# Cisplatin versus dimethylformamide vehicle in human A549 lung carcinoma cells (rows 1–237 of 474)

A549 lung adenocarcinoma cells were treated with cisplatin or with dimethylformamide vehicle, and whole-cell proteomes were compared by label-free mass spectrometry. Cisplatin forms DNA crosslinks that activate the DNA-damage response. In A549 cells, which have wild-type p53, this leads to p53-driven cell-cycle arrest. The drug served as a reference for experimental iridium(III) anticancer compounds.

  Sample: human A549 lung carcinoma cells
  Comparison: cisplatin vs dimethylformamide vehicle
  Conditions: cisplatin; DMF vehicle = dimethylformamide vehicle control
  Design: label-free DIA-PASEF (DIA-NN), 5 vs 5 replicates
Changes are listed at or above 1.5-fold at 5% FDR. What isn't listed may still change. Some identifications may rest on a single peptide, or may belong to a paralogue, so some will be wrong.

Of 6143 proteins compared, 238 were higher and 236 lower in “cisplatin” than in “DMF vehicle”.

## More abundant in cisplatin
  CDKN1A – Cyclin-dependent kinase inhibitor 1	5.7×, 5/5 agree
  SERPINE2 – Glia-derived nexin	5.3×, 5/5 agree
  TM7SF2 – Delta(14)-sterol reductase TM7SF2	4.9×, 5/5 agree
  CD70 – CD70 antigen	4×, 5/5 agree
  FDXR – NADPH:adrenodoxin oxidoreductase, mitochondrial	3.7×, 5/5 agree
  DGKA – Diacylglycerol kinase alpha	3.6×, 5/5 agree
  ISG15 – Ubiquitin-like protein ISG15	3.5×, 5/5 agree
  SERPINE1 – Plasminogen activator inhibitor 1	3.5×, 5/5 agree
  TP53I3 – Quinone oxidoreductase PIG3	3×, 5/5 agree
  CNIH1 – Protein cornichon homolog 1	2.9×, 5/5 agree
  KCTD21 – BTB/POZ domain-containing protein KCTD21	2.9×, 5/5 agree
  FBXO44 – F-box only protein 44	2.8×, 5/5 agree
  IFI16 – Gamma-interferon-inducible protein 16	2.7×, 5/5 agree
  LCN2 – Neutrophil gelatinase-associated lipocalin	2.6×, 5/5 agree
  RAP2B – Ras-related protein Rap-2b	2.6×, 5/5 agree
  HGSNAT – Heparan-alpha-glucosaminide N-acetyltransferase	2.6×, 5/5 agree
  PRKAG2 – 5'-AMP-activated protein kinase subunit gamma-2	2.6×, 5/5 agree
  TTYH3 – Protein tweety homolog 3	2.5×, 5/5 agree
  YIF1A – Protein YIF1A	2.5×, 5/5 agree
  TMEM14C – Transmembrane protein 14C	2.5×, 5/5 agree
  FBXO22 – F-box only protein 22	2.4×, 5/5 agree
  CDA – Cytidine deaminase	2.4×, 5/5 agree
  TIGAR – Fructose-2,6-bisphosphatase TIGAR	2.4×, 5/5 agree
  EPS8L2 – Epidermal growth factor receptor kinase substrate 8-like protein 2	2.4×, 5/5 agree
  FHL2 – Four and a half LIM domains protein 2	2.3×, 5/5 agree
  TRAM1 – Translocating chain-associated membrane protein 1	2.3×, 5/5 agree
  DPYSL4 – Dihydropyrimidinase-related protein 4	2.3×, 5/5 agree
  SYNPO – Synaptopodin	2.2×, 5/5 agree
  KDM4B – Lysine-specific demethylase 4B	2.2×, 5/5 agree
  RRM2B – Ribonucleoside-diphosphate reductase subunit M2 B	2.2×, 5/5 agree
  RETSAT – All-trans-retinol 13,14-reductase	2.2×, 5/5 agree
  DDB2 – DNA damage-binding protein 2	2.2×, 5/5 agree
  ANXA8L1 – Annexin A8-like protein 1	2.2×, 5/5 agree
  TRIM3 – Tripartite motif-containing protein 3	2.2×, 5/5 agree
  SCARB1 – Scavenger receptor class B member 1	2.2×, 5/5 agree
  PGPEP1 – Pyroglutamyl-peptidase 1	2.1×, 5/5 agree
  NADSYN1 – Glutamine-dependent NAD(+) synthetase	2.1×, 5/5 agree
  S100A3 – Protein S100-A3	2.1×, 5/5 agree
  NDUFA11 – NADH dehydrogenase [ubiquinone] 1 alpha subcomplex subunit 11	2.1×, 5/5 agree
  PTPRS – Receptor-type tyrosine-protein phosphatase S	2.1×, 5/5 agree
  TMEM68 – DGAT1/2-independent enzyme synthesizing storage lipids	2.1×, 5/5 agree
  TBC1D2 – TBC1 domain family member 2A	2.1×, 5/5 agree
  FTL – Ferritin light chain	2.1×, 5/5 agree
  CAV2 – Caveolin-2	2.1×, 5/5 agree
  EPHA2 – Ephrin type-A receptor 2	2.1×, 5/5 agree
  GBP2 – Guanylate-binding protein 2	2.1×, 5/5 agree
  PRODH – Proline dehydrogenase 1, mitochondrial	2×, 5/5 agree
  SAMD9 – Sterile alpha motif domain-containing protein 9	2×, 5/5 agree
  COL7A1 – Collagen alpha-1(VII) chain	2×, 5/5 agree
  PEA15 – Astrocytic phosphoprotein PEA-15	2×, 5/5 agree
  MICALL1 – MICAL-like protein 1	2×, 5/5 agree
  MFGE8 – Lactadherin	2×, 5/5 agree
  NPEPL1 – Probable aminopeptidase NPEPL1	2×, 5/5 agree
  IGFBP7 – Insulin-like growth factor-binding protein 7	2×, 5/5 agree
  NPTXR – Neuronal pentraxin receptor	2×, 5/5 agree
  ARL2BP – ADP-ribosylation factor-like protein 2-binding protein	2×, 5/5 agree
  KRT19 – Keratin, type I cytoskeletal 19	2×, 5/5 agree
  SEMA4A – Semaphorin-4A	2×, 5/5 agree
  BBC3 – Bcl-2-binding component 3, isoforms 1/2	2×, 5/5 agree
  GALNT1 – Polypeptide N-acetylgalactosaminyltransferase 1	2×, 5/5 agree
  TRIML2 – Probable E3 ubiquitin-protein ligase TRIML2	2×, 5/5 agree
  TSPAN6 – Tetraspanin-6	2×, 5/5 agree
  TMEM106B – Transmembrane protein 106B	2×, 5/5 agree
  FBXO2 – F-box only protein 2	2×, 5/5 agree
  GLIPR2 – Golgi-associated plant pathogenesis-related protein 1	2×, 5/5 agree
  DUSP14 – Dual specificity protein phosphatase 14	2×, 5/5 agree
  GAMT – Guanidinoacetate N-methyltransferase	1.9×, 5/5 agree
  BBS4 – BBSome complex member BBS4	1.9×, 5/5 agree
  BAX – Apoptosis regulator BAX	1.9×, 5/5 agree
  KCNN4 – Intermediate conductance calcium-activated potassium channel protein 4	1.9×, 5/5 agree
  PREPL – Prolyl endopeptidase-like	1.9×, 5/5 agree
  APOBEC3C – DNA dC->dU-editing enzyme APOBEC-3C	1.9×, 5/5 agree
  TGFBI – Transforming growth factor-beta-induced protein ig-h3	1.9×, 5/5 agree
  ALDH3A1 – Aldehyde dehydrogenase, dimeric NADP-preferring	1.9×, 5/5 agree
  ARFRP1 – ADP-ribosylation factor-related protein 1	1.9×, 5/5 agree
  NINJ1 – Ninjurin-1	1.9×, 5/5 agree
  PTGES – Prostaglandin E synthase	1.9×, 5/5 agree
  GFPT2 – Glutamine--fructose-6-phosphate aminotransferase [isomerizing] 2	1.9×, 5/5 agree
  SYNGR3 – Synaptogyrin-3	1.9×, 3/3 agree
  SFN – 14-3-3 protein sigma	1.9×, 5/5 agree
  LRP1 – Prolow-density lipoprotein receptor-related protein 1	1.9×, 5/5 agree
  PEX11B – Peroxisomal membrane protein 11B	1.9×, 5/5 agree
  PLSCR3 – Phospholipid scramblase 3	1.9×, 5/5 agree
  XPR1 – Solute carrier family 53 member 1	1.9×, 5/5 agree
  MANBAL – Protein MANBAL	1.9×, 5/5 agree
  PDLIM7 – PDZ and LIM domain protein 7	1.9×, 5/5 agree
  CMBL – Carboxymethylenebutenolidase homolog	1.9×, 5/5 agree
  PODXL – Podocalyxin	1.9×, 5/5 agree
  TNFAIP2 – Tumor necrosis factor alpha-induced protein 2	1.9×, 5/5 agree
  HSPA4L – Heat shock 70 kDa protein 4L	1.9×, 5/5 agree
  TCP11L1 – T-complex protein 11-like protein 1	1.9×, 5/5 agree
  NMES1 – Normal mucosa of esophagus-specific gene 1 protein	1.9×, 5/5 agree
  MBOAT7 – Membrane-bound acylglycerophosphatidylinositol O-acyltransferase MBOAT7	1.8×, 5/5 agree
  FBN2 – Fibrillin-2	1.8×, 5/5 agree
  CROT – Peroxisomal carnitine O-octanoyltransferase	1.8×, 5/5 agree
  RAP2C – Ras-related protein Rap-2c	1.8×, 5/5 agree
  UBE2J1 – Ubiquitin-conjugating enzyme E2 J1	1.8×, 4/4 agree
  CYFIP2 – Cytoplasmic FMR1-interacting protein	1.8×, 5/5 agree
  STOM – Stomatin	1.8×, 5/5 agree
  TNFAIP8 – Tumor necrosis factor alpha-induced protein 8	1.8×, 5/5 agree
  INPP1 – Inositol polyphosphate 1-phosphatase	1.8×, 5/5 agree
  MROH1 – Maestro heat-like repeat-containing protein family member 1	1.8×, 5/5 agree
  PLCD4 – 1-phosphatidylinositol 4,5-bisphosphate phosphodiesterase delta-4	1.8×, 5/5 agree
  AHNAK2 – Protein AHNAK2	1.8×, 5/5 agree
  CYP1B1 – Cytochrome P450 1B1	1.8×, 2/2 agree
  INPP4B – Inositol polyphosphate 4-phosphatase type II	1.8×, 5/5 agree
  CARD6 – Caspase recruitment domain-containing protein 6	1.8×, 5/5 agree
  TLCD1 – TLC domain-containing protein 1	1.8×, 5/5 agree
  GPC1 – Glypican-1	1.8×, 5/5 agree
  MGST2 – Microsomal glutathione S-transferase 2	1.8×, 5/5 agree
  BPGM – Bisphosphoglycerate mutase	1.8×, 4/4 agree
  SEC61G – Protein transport protein Sec61 subunit gamma	1.8×, 5/5 agree
  RGS20 – Regulator of G-protein signaling 20	1.8×, 5/5 agree
  BCL2L1 – Bcl-2-like protein 1	1.8×, 5/5 agree
  PRKAB1 – 5'-AMP-activated protein kinase subunit beta-1	1.8×, 5/5 agree
  TGFB2 – Transforming growth factor beta-2 proprotein	1.7×, 5/5 agree
  TRIP6 – Thyroid receptor-interacting protein 6	1.7×, 5/5 agree
  MAPK1IP1L – MAPK-interacting and spindle-stabilizing protein-like	1.7×, 5/5 agree

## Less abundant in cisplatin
  ARHGEF39 – Rho guanine nucleotide exchange factor 39	6.9×, 5/5 agree
  TIPIN – TIMELESS-interacting protein	3.6×, 4/4 agree
  ATAD5 – ATPase family AAA domain-containing protein 5	3.6×, 3/3 agree
  LRRC58 – Leucine-rich repeat-containing protein 58	3.5×, 4/4 agree
  CGREF1 – Cell growth regulator with EF hand domain protein 1	3.4×, 5/5 agree
  POLE – DNA polymerase epsilon catalytic subunit A	3.4×, 5/5 agree
  SPAG5 – Sperm-associated antigen 5	3.1×, 5/5 agree
  ISG20 – Interferon-stimulated gene 20 kDa protein	3.1×, 2/2 agree
  PRIM1 – DNA primase small subunit	3×, 3/3 agree
  MCM2 – DNA replication licensing factor MCM2	3×, 5/5 agree
  MCM4 – DNA replication licensing factor MCM4	3×, 5/5 agree
  MCM6 – DNA replication licensing factor MCM6	2.9×, 5/5 agree
  WDHD1 – WD repeat and HMG-box DNA-binding protein 1	2.9×, 5/5 agree
  USH1C – Harmonin	2.9×, 5/5 agree
  TIMELESS – Protein timeless homolog	2.9×, 5/5 agree
  DHRS2 – Dehydrogenase/reductase SDR family member 2, mitochondrial	2.8×, 5/5 agree
  FANCD2 – Fanconi anemia group D2 protein	2.8×, 5/5 agree
  ATAD2 – ATPase family AAA domain-containing protein 2	2.8×, 5/5 agree
  CDCA2 – Cell division cycle-associated protein 2	2.8×, 5/5 agree
  MKI67 – Proliferation marker protein Ki-67	2.7×, 5/5 agree
  NCAPH – Condensin complex subunit 2	2.7×, 5/5 agree
  MCM7 – DNA replication licensing factor MCM7	2.7×, 5/5 agree
  MCM3 – DNA replication licensing factor MCM3	2.7×, 5/5 agree
  FANCA – Fanconi anemia group A protein	2.7×, 5/5 agree
  AURKB – Aurora kinase B	2.7×, 3/3 agree
  DHFR – Dihydrofolate reductase	2.6×, 5/5 agree
  KIF2C – Kinesin-like protein KIF2C	2.6×, 5/5 agree
  HELLS – Lymphoid-specific helicase	2.6×, 4/4 agree
  MASTL – Serine/threonine-protein kinase greatwall	2.5×, 5/5 agree
  MCM5 – DNA replication licensing factor MCM5	2.5×, 5/5 agree
  FANCI – Fanconi anemia group I protein	2.5×, 5/5 agree
  NCAPD2 – Condensin complex subunit 1	2.4×, 5/5 agree
  LIPE – Hormone-sensitive lipase	2.4×, 5/5 agree
  XRCC3 – DNA repair protein XRCC3	2.4×, 5/5 agree
  UBE2T – Ubiquitin-conjugating enzyme E2 T	2.4×, 4/4 agree
  PEG10 – Retrotransposon-derived protein PEG10	2.4×, 5/5 agree
  CTDSP1	2.4×, 4/4 agree
  MIS18BP1 – Mis18-binding protein 1	2.4×, 5/5 agree
  SPC24 – Kinetochore protein Spc24	2.4×, 5/5 agree
  CENPK – Centromere protein K	2.4×, 5/5 agree
  RGS3 – Regulator of G-protein signaling 3	2.4×, 2/2 agree
  RAD54B – DNA repair and recombination protein RAD54B	2.3×, 4/4 agree
  TBC1D31 – TBC1 domain family member 31	2.3×, 5/5 agree
  CIP2A – Protein CIP2A	2.3×, 2/2 agree
  GINS4 – DNA replication complex GINS protein SLD5	2.3×, 5/5 agree
  PRIM2 – DNA primase large subunit	2.3×, 5/5 agree
  DUT – Deoxyuridine 5'-triphosphate nucleotidohydrolase, mitochondrial	2.2×, 5/5 agree
  BUB1 – Mitotic checkpoint serine/threonine-protein kinase BUB1	2.2×, 5/5 agree
  SMC4 – Structural maintenance of chromosomes protein 4	2.2×, 5/5 agree
  TONSL – Tonsoku-like protein	2.1×, 2/2 agree
  POLA2 – DNA polymerase alpha subunit B	2.1×, 5/5 agree
  HIRIP3 – HIRA-interacting protein 3	2.1×, 5/5 agree
  RMI2 – RecQ-mediated genome instability protein 2	2.1×, 5/5 agree
  NSL1 – Kinetochore-associated protein NSL1 homolog	2.1×, 5/5 agree
  DLGAP5 – Disks large-associated protein 5	2.1×, 5/5 agree
  CDK6 – Cyclin-dependent kinase 6	2.1×, 5/5 agree
  SMC2 – Structural maintenance of chromosomes protein 2	2.1×, 5/5 agree
  CHRAC1 – Chromatin accessibility complex protein 1	2.1×, 5/5 agree
  H1-3 – Histone H1.3	2.1×, 5/5 agree
  LGALS4 – Galectin-4	2.1×, 5/5 agree
  PBK – Lymphokine-activated killer T-cell-originated protein kinase	2.1×, 5/5 agree
  GINS3 – DNA replication complex GINS protein PSF3	2.1×, 5/5 agree
  ADH6 – Alcohol dehydrogenase 6	2.1×, 2/2 agree
  ATF6B – Cyclic AMP-dependent transcription factor ATF-6 beta	2.1×, 5/5 agree
  SHPK – Sedoheptulokinase	2.1×, 5/5 agree
  HNF4A – Hepatocyte nuclear factor 4-alpha	2×, 3/3 agree
  WRN – Bifunctional 3'-5' exonuclease/ATP-dependent helicase WRN	2×, 3/3 agree
  CBS – Cystathionine beta-synthase	2×, 5/5 agree
  ESPL1 – Separin	2×, 2/2 agree
  NCAPG – Condensin complex subunit 3	2×, 5/5 agree
  UHRF1 – E3 ubiquitin-protein ligase UHRF1	2×, 5/5 agree
  SLC7A1 – High affinity cationic amino acid transporter 1	2×, 5/5 agree
  RACGAP1 – Rac GTPase-activating protein 1	2×, 5/5 agree
  KIF23 – Kinesin-like protein KIF23	2×, 5/5 agree
  ECT2 – Protein ECT2	2×, 5/5 agree
  CENPX – Centromere protein X	2×, 4/4 agree
  KLF13 – Krueppel-like factor 13	2×, 4/4 agree
  DNMT1 – DNA (cytosine-5)-methyltransferase 1	2×, 5/5 agree
  C2orf72 – Uncharacterized protein C2orf72	2×, 4/4 agree
  TMA7 – Translation machinery-associated protein 7	2×, 5/5 agree
  ANLN – Anillin	2×, 5/5 agree
  SKA2 – Spindle and kinetochore-associated protein 2	2×, 3/3 agree
  WRAP53 – Telomerase Cajal body protein 1	2×, 5/5 agree
  SLC12A2 – Solute carrier family 12 member 2	1.9×, 5/5 agree
  SLC9A6 – Sodium/hydrogen exchanger 6	1.9×, 5/5 agree
  H1-2 – Histone H1.2	1.9×, 5/5 agree
  RIF1 – Telomere-associated protein RIF1	1.9×, 5/5 agree
  LIN52	1.9×, 5/5 agree
  POLA1 – DNA polymerase alpha catalytic subunit	1.9×, 5/5 agree
  KIF4A – Chromosome-associated kinesin KIF4A	1.9×, 3/3 agree
  RIOX2 – Ribosomal oxygenase 2	1.9×, 5/5 agree
  HYKK – Hydroxylysine kinase	1.9×, 5/5 agree
  HLTF – Helicase-like transcription factor	1.9×, 5/5 agree
  CGN – Cingulin	1.9×, 5/5 agree
  TTK – Dual specificity protein kinase TTK	1.9×, 5/5 agree
  KIF22 – Kinesin-like protein	1.9×, 5/5 agree
  MDC1 – Mediator of DNA damage checkpoint protein 1	1.9×, 5/5 agree
  APOBEC3B – DNA dC->dU-editing enzyme APOBEC-3B	1.9×, 5/5 agree
  MIS12 – Protein MIS12 homolog	1.9×, 4/4 agree
  SSNA1 – Microtubule nucleation factor SSNA1	1.9×, 5/5 agree
  NAF1 – H/ACA ribonucleoprotein complex non-core subunit NAF1	1.9×, 5/5 agree
  GINS1 – DNA replication complex GINS protein PSF1	1.9×, 5/5 agree
  TYMS – Thymidylate synthase	1.9×, 5/5 agree
  GINS2 – DNA replication complex GINS protein PSF2	1.8×, 5/5 agree
  HNF1A – Hepatocyte nuclear factor 1-alpha	1.8×, 5/5 agree
  TMPO – Lamina-associated polypeptide 2, isoform alpha	1.8×, 5/5 agree
  BCAS1 – Breast carcinoma-amplified sequence 1	1.8×, 5/5 agree
  SMARCC1 – SWI/SNF complex subunit SMARCC1	1.8×, 5/5 agree
  GTF2E1 – General transcription factor IIE subunit 1	1.8×, 5/5 agree
  SHCBP1 – SHC SH2 domain-binding protein 1	1.8×, 5/5 agree
  SNUPN – Snurportin-1	1.8×, 5/5 agree
  TEDC2 – Tubulin epsilon and delta complex protein 2	1.8×, 5/5 agree
  RNASEH2A – Ribonuclease H2 subunit A	1.8×, 5/5 agree
  FOXA2 – Hepatocyte nuclear factor 3-beta	1.8×, 5/5 agree
  TOP2A – DNA topoisomerase 2-alpha	1.8×, 5/5 agree
  ICE1 – Little elongation complex subunit 1	1.8×, 2/2 agree
  COX17 – Cytochrome c oxidase copper chaperone COX17	1.8×, 5/5 agree
  GMEB1 – Glucocorticoid modulatory element-binding protein 1	1.8×, 3/3 agree
  BRD9 – Bromodomain-containing protein 9	1.8×, 5/5 agree

Among the proteins that rise are classic p53 targets, including CDKN1A (p21), TP53I3, FDXR, TIGAR, SFN (14-3-3 sigma) and SERPINE1. Among those that fall are DNA replication and mitosis proteins, including MCM2, MCM3, MCM4, MCM6, MCM7, POLE, PRIM1, TIMELESS, TIPIN, FANCD2, AURKB and MKI67, consistent with proliferation arrest. Much of the decrease probably reflects a smaller fraction of cycling cells rather than direct regulation of individual proteins.